# Proteins of thigh skeletal muscle from one-week-old wild-type pigs [1-215 of 1725]

Thigh skeletal muscle was collected from wild-type domestic piglets about one week old. These animals were the controls in a study of a pig model of Duchenne muscular dystrophy, in which loss of dystrophin damages muscle fibres. The whole tissue was lysed, digested with Lys-C and trypsin, and measured by label-free mass spectrometry.

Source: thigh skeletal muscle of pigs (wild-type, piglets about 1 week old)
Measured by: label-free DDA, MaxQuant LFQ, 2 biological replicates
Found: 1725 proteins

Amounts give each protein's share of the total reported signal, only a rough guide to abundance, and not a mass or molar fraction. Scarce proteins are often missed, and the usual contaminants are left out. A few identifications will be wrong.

Rank,Id,Protein,Share (%),Detected in
1,MYH1,Myosin-1,22,2/2
2,ACTA1,"Actin, alpha skeletal muscle",7.3,2/2
3,XP_020931560.1,titin,6.6,2/2
4,CKM,Creatine kinase M-type,3.1,2/2
5,MYH7,Myosin-7,2.7,2/2
6,NP_999539.2,"myosin light chain 1/3, skeletal muscle isoform",2.6,2/2
7,NP_001006592.1,"myosin regulatory light chain 2, skeletal muscle isoform",2.5,2/2
8,MYH2,Myosin-2,2,2/2
9,TPM1,Tropomyosin alpha-1 chain,1.8,2/2
10,ALB,Albumin,1.8,2/2
11,GAPDH,Glyceraldehyde-3-phosphate dehydrogenase,1.7,2/2
12,XP_020921928.1,myosin-8 isoform X1,1.7,2/2
13,XP_020931125.1,nebulin,1.2,2/2
14,XP_020943663.1,fructose-bisphosphate aldolase A isoform X4,1.1,2/2
15,XP_020941340.1,sarcoplasmic/endoplasmic reticulum calcium ATPase 1 isoform X1,1.1,2/2
16,NP_001230595.1,alpha-actinin-2,1.1,2/2
17,XP_020954782.1,pyruvate kinase PKM isoform X7,1.1,2/2
18,MYH4,Myosin-4,1,2/2
19,XP_020936634.1,tropomyosin beta chain isoform X1,1,2/2
20,XP_001929445.4,"ATP synthase subunit beta, mitochondrial",0.86,2/2
21,XP_020942626.1,hemoglobin subunit alpha-like,0.81,2/2
22,XP_003122636.2,"glycogen phosphorylase, muscle form",0.75,2/2
23,ENO3,Beta-enolase,0.68,2/2
24,XP_003134748.1,filamin-C isoform X6,0.68,2/2
25,XP_020948343.1,"myosin-binding protein C, slow-type isoform X8",0.66,2/2
26,XP_020937474.1,"troponin T, fast skeletal muscle isoform X30",0.64,2/2
27,NP_001001862.1,"troponin C, skeletal muscle",0.63,2/2
28,LDHA,L-lactate dehydrogenase A chain,0.6,2/2
29,ATP5F1A,"ATP synthase F(1) complex subunit alpha, mitochondrial",0.58,2/2
30,NP_001231082.1,"malate dehydrogenase, mitochondrial",0.58,2/2
31,HBB,Hemoglobin subunit beta,0.54,2/2
32,DES,Desmin,0.53,2/2
33,NP_001231582.1,serotransferrin precursor,0.53,2/2
34,XP_020931561.1,myomesin-2,0.51,2/2
35,XP_003122540.1,alpha-actinin-3 isoform X2,0.49,2/2
36,P62802,Histone H4,0.43,2/2
37,AK1,Adenylate kinase isoenzyme 1,0.42,2/2
38,NP_001027530.1,"troponin I, fast skeletal muscle",0.4,2/2
39,TPI1,Triosephosphate isomerase,0.39,2/2
40,XP_003133393.1,ADP/ATP translocase 1,0.34,2/2
41,XP_020944232.1,calsequestrin-1 isoform X1,0.32,2/2
42,XP_020922813.1,collagen alpha-1(I) chain isoform X2,0.32,2/2
43,PGK1,Phosphoglycerate kinase 1,0.32,2/2
44,XP_005670706.1,"myosin regulatory light chain 2, ventricular/cardiac muscle isoform isoform X1",0.31,2/2
45,XP_020933437.1,elongation factor 1-alpha 2,0.31,2/2
46,VIM,Vimentin,0.28,2/2
47,XP_005657482.2,LIM domain-binding protein 3,0.28,2/2
48,NP_999540.1,four and a half LIM domains protein 1,0.27,2/2
49,XP_020934104.1,phosphoglycerate mutase 2 isoform X1,0.27,2/2
50,XP_005660429.1,alpha-1-acid glycoprotein isoform X2,0.26,2/2
51,XP_020946047.1,plectin isoform X24,0.24,2/2
52,XP_020931400.1,collagen alpha-3(VI) chain,0.24,2/2
53,XP_020954894.1,myosin-6 isoform X2,0.23,2/2
54,XP_003122400.2,tubulin beta-4B chain,0.23,2/2
55,ACTB,"Actin, cytoplasmic 1",0.23,2/2
56,NP_001230836.1,heat shock cognate 71 kDa protein,0.23,2/2
57,XP_020954092.1,histone H2A type 1,0.23,2/2
58,XP_020955504.1,histone H2B type 1-K,0.22,2/2
59,XP_020942363.1,sarcalumenin isoform X3,0.22,2/2
60,XP_005665357.1,myomesin-1 isoform X1,0.21,2/2
61,XP_003127419.3,"myosin-binding protein C, fast-type",0.21,2/2
62,XP_005654459.1,elongation factor 1-alpha 1 isoform X1,0.21,2/2
63,TPM3,Tropomyosin alpha-3 chain,0.21,2/2
64,ACO2,"Aconitate hydratase, mitochondrial",0.2,2/2
65,XP_005652426.1,alpha-2-HS-glycoprotein,0.2,2/2
66,NP_001157479.1,isocitrate dehydrogenase,0.2,2/2
67,XP_013849669.2,neuroblast differentiation-associated protein AHNAK,0.19,2/2
68,XP_020937947.1,"creatine kinase S-type, mitochondrial isoform X1",0.19,2/2
69,NP_001265702.1,myosin light chain 3,0.18,2/2
70,HSPB1,Heat shock protein beta-1,0.18,2/2
71,XP_003354050.1,elongation factor 2 isoform X1,0.18,2/2
72,UBA52/UBC,Ubiquitin-ribosomal protein eL40 fusion protein,0.18,2/2
73,XP_020949232.1,phosphoglucomutase-1 isoform X2,0.17,2/2
74,XP_020934123.1,,0.17,2/2
75,GPI,Glucose-6-phosphate isomerase,0.16,2/2
76,HADHA,"Trifunctional enzyme subunit alpha, mitochondrial",0.16,2/2
77,MYOZ1,Myozenin-1,0.16,2/2
78,HSP90AA1,Heat shock protein HSP 90-alpha,0.14,2/2
79,PFKM,"ATP-dependent 6-phosphofructokinase, muscle type",0.14,2/2
80,XP_020939030.1,obscurin isoform X26,0.14,2/2
81,MDH1,"Malate dehydrogenase, cytoplasmic",0.14,2/2
82,ANXA2,Annexin A2,0.13,2/2
83,GOT2,"Aspartate aminotransferase, mitochondrial",0.12,2/2
84,APOA1,Apolipoprotein A-I,0.12,2/2
85,NP_001001867.1,galectin-1,0.12,2/2
86,XP_001928370.3,tubulin alpha-4A chain,0.11,2/2
87,VDAC1,Non-selective voltage-gated ion channel VDAC1,0.11,2/2
88,XP_020950939.1,alpha-enolase isoform X2,0.11,2/2
89,XP_013836784.2,myosin-3,0.11,2/2
90,XP_020951154.1,basement membrane-specific heparan sulfate proteoglycan core protein isoform X16,0.11,2/2
91,GOT1,"Aspartate aminotransferase, cytoplasmic",0.11,2/2
92,NP_001230248.1,immunoglobulin lambda-like polypeptide 5 precursor,0.11,2/2
93,XP_001926664.3,"cytochrome b-c1 complex subunit 1, mitochondrial isoform X4",0.098,2/2
94,XP_003124542.3,tripartite motif-containing protein 72,0.097,2/2
95,NP_998993.1,IgG heavy chain precursor,0.097,2/2
96,XP_020923210.1,14-3-3 protein epsilon isoform X1,0.096,2/2
97,NP_001001534.1,ryanodine receptor 1,0.096,2/2
98,LDHB,L-lactate dehydrogenase B chain,0.094,2/2
99,XP_020946577.1,glycerol-3-phosphate dehydrogenase,0.092,2/2
100,XP_005672670.3,annexin A6,0.091,2/2
101,XP_003359596.1,kelch-like protein 41,0.09,2/2
102,NP_001230584.1,collagen alpha-2(I) chain precursor,0.087,2/2
103,NP_001241645.1,"60 kDa heat shock protein, mitochondrial",0.086,2/2
104,XP_020948514.1,myosin light chain 6B,0.085,2/2
105,XP_020938158.1,collagen alpha-2(VI) chain,0.085,2/2
106,XP_013849361.2,"spectrin alpha chain, non-erythrocytic 1",0.085,2/2
107,XP_005657046.1,fructose-bisphosphate aldolase C isoform X1,0.084,2/2
108,FABP3,"Fatty acid-binding protein, heart",0.084,2/2
109,AFP,Alpha-fetoprotein,0.084,2/2
110,CS,"Citrate synthase, mitochondrial",0.082,2/2
111,ATP2A2,Sarcoplasmic/endoplasmic reticulum calcium ATPase 2,0.081,2/2
112,NP_001335901.1,"trifunctional enzyme subunit beta, mitochondrial",0.081,2/2
113,XP_003127107.1,heat shock protein beta-6,0.078,2/2
114,TNNC1,"Troponin C, slow skeletal and cardiac muscles",0.078,2/2
115,NP_001163988.1,"actin, alpha cardiac muscle 1",0.077,2/2
116,XP_020930365.1,long-chain-fatty-acid--CoA ligase 1 isoform X1,0.077,2/2
117,XP_003124603.3,"cytochrome b-c1 complex subunit 2, mitochondrial",0.076,2/2
118,XP_020944105.1,prelamin-A/C isoform X1,0.075,2/2
119,XP_020926755.1,collagen alpha-1(VI) chain,0.075,2/2
120,TUBB,Tubulin beta chain,0.075,2/2
121,XP_003355931.2,alpha-actinin-4 isoform X3,0.074,2/2
122,VDAC2,Non-selective voltage-gated ion channel VDAC2,0.072,2/2
123,MB,Myoglobin,0.071,2/2
124,XP_020954088.1,histone H1.1,0.069,2/2
125,NP_001258644.1,laminin subunit gamma-1 precursor,0.069,2/2
126,XP_005655336.1,"very long-chain specific acyl-CoA dehydrogenase, mitochondrial isoform X3",0.068,2/2
127,NP_001165839.1,cysteine and glycine-rich protein 3,0.068,2/2
128,XP_020947197.1,myosin-9,0.066,2/2
129,CA3,Carbonic anhydrase 3,0.066,2/2
130,NP_001231332.1,"electron transfer flavoprotein subunit alpha, mitochondrial",0.065,2/2
131,XP_005666204.1,"cytochrome c oxidase subunit 5A, mitochondrial",0.064,2/2
132,ATP5PO,"ATP synthase peripheral stalk subunit OSCP, mitochondrial",0.064,2/2
133,NP_001231061.1,serpin H1 precursor,0.064,2/2
134,XP_020940122.1,laminin subunit alpha-2,0.064,2/2
135,XP_005661718.1,myotilin isoform X2,0.064,2/2
136,XP_003132938.1,phosphatidylethanolamine-binding protein 1 isoform X1,0.062,2/2
137,XP_020957414.1,PDZ and LIM domain protein 5 isoform X8,0.062,2/2
138,FBN1,Fibrillin-1,0.061,2/2
139,PPIA,Peptidyl-prolyl cis-trans isomerase A,0.061,2/2
140,XP_020949365.1,"cytochrome c oxidase subunit 4 isoform 1, mitochondrial",0.061,2/2
141,SDHA,"Succinate dehydrogenase [ubiquinone] flavoprotein subunit, mitochondrial",0.06,2/2
142,TNNT1,"Troponin T, slow skeletal muscle",0.06,2/2
143,XP_020932660.1,"NAD(P) transhydrogenase, mitochondrial isoform X1",0.06,2/2
144,XP_020934718.1,"2-oxoglutarate dehydrogenase, mitochondrial isoform X1",0.059,2/2
145,XP_005672173.1,"NADH-ubiquinone oxidoreductase 75 kDa subunit, mitochondrial",0.058,2/2
146,XP_020945654.1,calsequestrin-2,0.057,2/2
147,XP_005666120.1,heat shock protein HSP 90-beta isoform X1,0.057,2/2
148,XP_005661752.1,"stress-70 protein, mitochondrial",0.057,2/2
149,NP_001231613.1,"ATP synthase subunit d, mitochondrial",0.055,2/2
150,NP_001231327.1,"pyruvate dehydrogenase E1 component subunit beta, mitochondrial",0.055,2/2
151,XP_020951192.1,myomesin-3 isoform X1,0.054,2/2
152,NP_001072131.1,protein DJ-1,0.054,2/2
153,XP_020935209.1,dystrophin isoform X8,0.054,2/2
154,CRYAB,Alpha-crystallin B chain,0.053,2/2
155,CYCS,Cytochrome c,0.053,2/2
156,DLD,"Dihydrolipoyl dehydrogenase, mitochondrial",0.052,2/2
157,XP_020930148.1,myc box-dependent-interacting protein 1 isoform X34,0.052,2/2
158,XP_013851968.1,collagen alpha-1(XIV) chain isoform X3,0.05,2/2
159,NP_001157984.1,"phosphate carrier protein, mitochondrial",0.049,2/2
160,MT-CO2,Cytochrome c oxidase subunit 2,0.049,2/2
161,XP_003123039.1,"ATP synthase subunit delta, mitochondrial",0.049,2/2
162,XP_005669546.1,microtubule-associated protein 4 isoform X6,0.049,2/2
163,XP_020934641.1,heterogeneous nuclear ribonucleoproteins A2/B1 isoform X3,0.049,2/2
164,FH,"Fumarate hydratase, mitochondrial",0.049,2/2
165,VCL,Vinculin,0.048,2/2
166,XP_005662597.1,reticulon-4 isoform X1,0.047,2/2
167,XP_020920662.1,"ATP synthase subunit gamma, mitochondrial isoform X2",0.047,2/2
168,ETFB,Electron transfer flavoprotein subunit beta,0.046,2/2
169,XP_013848274.2,collagen alpha-1(XII) chain isoform X2,0.046,2/2
170,XP_020941477.1,mimecan isoform X1,0.045,2/2
171,XP_005655471.1,AMP deaminase 1 isoform X3,0.043,2/2
172,NP_001231345.1,profilin-1,0.043,2/2
173,XP_020919722.1,"troponin I, slow skeletal muscle isoform X1",0.042,2/2
174,VCP,Transitional endoplasmic reticulum ATPase,0.042,2/2
175,XP_001928934.3,C->U-editing enzyme APOBEC-2,0.042,2/2
176,XP_003130317.3,laminin subunit beta-1,0.041,2/2
177,PDLIM3,PDZ and LIM domain protein 3,0.041,2/2
178,NP_001034835.1,"fatty acid-binding protein, epidermal",0.041,2/2
179,IDH3A,"Isocitrate dehydrogenase [NAD] subunit alpha, mitochondrial",0.041,2/2
180,XP_020919682.1,heterogeneous nuclear ribonucleoprotein K isoform X2,0.04,2/2
181,XP_020954051.1,protein NDRG2 isoform X2,0.04,2/2
182,NP_001231403.1,peroxiredoxin-2,0.039,2/2
183,NP_001182437.1,glycogen,0.039,2/2
184,XP_020921943.1,myosin-13,0.039,1/2
185,HSPA1B,Heat shock 70 kDa protein 1B,0.039,2/2
186,CFL2,Cofilin-2,0.038,2/2
187,XP_020921244.1,succinate--CoA ligase,0.038,2/2
188,XP_020943881.1,"spectrin beta chain, non-erythrocytic 1 isoform X1",0.038,2/2
189,XP_003360292.2,"pyruvate dehydrogenase E1 component subunit alpha, somatic form, mitochondrial",0.037,2/2
190,XP_020946118.1,elongation factor 1-delta isoform X2,0.037,2/2
191,NP_001020387.1,histone H1.2-like protein,0.037,2/2
192,HADH,"Hydroxyacyl-coenzyme A dehydrogenase, mitochondrial",0.036,2/2
193,RACK1,Small ribosomal subunit protein RACK1,0.036,2/2
194,NP_001182041.1,protein disulfide-isomerase A3 precursor,0.036,2/2
195,XP_003124563.3,"elongation factor Tu, mitochondrial",0.036,2/2
196,NP_001230268.1,lumican precursor,0.035,2/2
197,XP_020942944.1,MICOS complex subunit MIC60 isoform X5,0.035,2/2
198,XP_020931181.1,calcium-binding mitochondrial carrier protein Aralar1 isoform X4,0.034,2/2
199,XP_005664555.1,cytochrome c oxidase subunit 6B1 isoform X1,0.034,2/2
200,XP_005653783.1,myosin-binding protein H isoform X1,0.034,2/2
201,ATP1A2,Sodium/potassium-transporting ATPase subunit alpha-2,0.034,2/2
202,XP_020956671.1,WD repeat-containing protein 1,0.034,2/2
203,XP_020921708.1,clathrin heavy chain 1 isoform X3,0.034,2/2
204,XP_020923476.1,eukaryotic translation initiation factor 5A-1 isoform X2,0.033,2/2
205,ATP2A3,Sarcoplasmic/endoplasmic reticulum calcium ATPase 3,0.033,2/2
206,XP_001927830.4,78 kDa glucose-regulated protein isoform X2,0.033,2/2
207,XP_020922642.1,polymerase I and transcript release factor,0.033,2/2
208,XP_005662019.1,14-3-3 protein gamma,0.033,2/2
209,XP_020929418.1,nidogen-1 isoform X2,0.033,2/2
210,NP_001302639.1,tubulin alpha-1A chain,0.033,2/2
211,XP_020955153.1,acyl-coenzyme A thioesterase 1-like,0.033,2/2
212,RPSA,Small ribosomal subunit protein uS2,0.032,2/2
213,XP_003133690.2,fibronectin,0.032,2/2
214,XP_005660855.3,elongation factor 1-gamma,0.032,2/2
215,HMGB1,High mobility group protein B1,0.032,2/2

Contractile proteins lead the list, with myosin-1, skeletal actin, titin, myosin light chains and tropomyosin near the top, followed by energy-metabolism enzymes such as creatine kinase M, glycolytic enzymes and mitochondrial ATP synthase. Slow myosin-7 and the perinatal myosin-8 are prominent, reflecting a mix of fibre types in young muscle. Albumin and haemoglobin reflect blood retained in the tissue.